TG 20:3_34:3

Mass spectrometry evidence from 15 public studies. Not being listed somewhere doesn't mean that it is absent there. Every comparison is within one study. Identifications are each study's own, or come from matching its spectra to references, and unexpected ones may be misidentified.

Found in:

blood plasma (Homo sapiens) | 4 studies
liver (Mus musculus) | 2 studies
blood serum (Homo sapiens) | 1 study
umbilical cord blood plasma (Homo sapiens) | 1 study
MCF-7 cells (Homo sapiens) | 1 study
T-47D cells (Homo sapiens) | 1 study
A549 cells (Homo sapiens) | 1 study
liver tumor (Mus musculus) | 1 study
blood plasma (Mus musculus) | 1 study
white adipose tissue (Myotis lucifugus) | 1 study
liver (Rattus norvegicus) | 1 study

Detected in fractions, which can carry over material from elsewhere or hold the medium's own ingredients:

SH-SY5Y cells, endolysosomes (Homo sapiens) | 1 study

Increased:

human A549 lung cancer cells with doxycycline-inducible NRF2 shRNA and rescue construct | doxycycline vs no doxycycline, luciferase construct | 1.8x (n=4)
bone marrow-derived macrophages from male C57BL/6J mice | TLR2 ligand (48 h) vs no ligand, both preloaded with acetylated LDL | 1.9x (n=4)
bone marrow-derived macrophages from male C57BL/6J mice | TLR3 ligand (48 h) vs no ligand, both preloaded with acetylated LDL | 8.1x (n=4)
bone marrow-derived macrophages from male C57BL/6J mice | TLR4 ligand (48 h) vs no ligand, both preloaded with acetylated LDL | 18x (n=4)
bone marrow-derived macrophages from male C57BL/6J mice | TLR7 ligand (48 h) vs no ligand, both preloaded with acetylated LDL | 15x (n=4)
bone marrow-derived macrophages from male C57BL/6J mice | TLR9 ligand (48 h) vs no ligand, both preloaded with acetylated LDL | 2.4x (n=4)
liver of adult male C57BL/6N mice | high fat diet vs control diet, both PBS injected | 4.8x (n=4)
human MCF-7 breast cancer cells | giredestrant (1 nM, 7 days) vs DMSO | 2x (n=4)
human MCF-7 breast cancer cells | giredestrant plus palbociclib (7 days) vs DMSO | 5.7x (n=4)

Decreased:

plasma of mice bearing A375 human melanoma xenografts | long-chain triglyceride ketogenic diet vs control diet | 2x (n=11)
plasma of mice bearing A375 human melanoma xenografts | LCT-MCT ketogenic diet vs control diet | 2x (n=10)